## ribH 6,7-dimethyl-8-ribityllumazine synthase in Bacteroides thetaiotaomicron [Q89ZW8]

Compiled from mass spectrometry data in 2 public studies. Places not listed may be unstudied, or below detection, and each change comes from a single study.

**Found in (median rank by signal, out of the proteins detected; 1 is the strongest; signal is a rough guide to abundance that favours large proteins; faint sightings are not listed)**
  cultured cells	no. 960 of 2100 (2 studies, 860 to 1100)
  cultured cells (Bacteroides thetaiotaomicron with Agathobacter rectalis)	no. 1000 of 2000 (1 study)

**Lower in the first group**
  rokA deletion in ppGpp0 background vs ppGpp0 alone, in whole cells of Bacteroides thetaiotaomicron VPI-5482: 1.6x (n=6)